# conserved in ciliated species and in the land plants 1 (At2g34560) in Arabidopsis thaliana

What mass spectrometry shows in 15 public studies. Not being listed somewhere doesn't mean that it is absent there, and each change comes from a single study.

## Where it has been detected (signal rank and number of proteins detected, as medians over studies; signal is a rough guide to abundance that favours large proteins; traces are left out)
  root | rank 540 of 7600 (3 studies, 510 to 2900)
  rosette | rank 1400 of 4600 (2 studies, 1100 to 1600)
  seedling | rank 2000 of 4500 (6 studies, 1200 to 2700)
  leaf | rank 1700 of 3100 (3 studies, 1300 to 2000)
  shoot | rank 2600 of 6100 (2 studies, 2100 to 3200)
  leaf epidermis | rank 2200 of 3700 (1 study)
  leaf epidermis (Arabidopsis thaliana with Fusarium graminearum) | rank 2200 of 3600 (1 study)

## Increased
  nitrogen starvation vs control with nitrogen — Arabidopsis thaliana Col-0 plants — 1.7x (n=4)

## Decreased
  pNHP1 line vs wild type — leaves of 28-day-old Arabidopsis thaliana plants — 2.3x (n=3)
  pNHP2 line vs wild type — leaves of 28-day-old Arabidopsis thaliana plants — 2.3x (n=3)
  carbon starvation vs control with carbon — Arabidopsis thaliana Col-0 plants — 1.7x (n=4)
  carbon starvation vs control with carbon, in atg5 knockout — Arabidopsis thaliana plants — 2.2x (n=4)
  carbon starvation vs control with carbon, in atg7 knockout — Arabidopsis thaliana plants — 1.7x (n=4)
  carbon starvation vs control with carbon, in atg8 nine-gene mutant — Arabidopsis thaliana plants — 2.1x (n=4)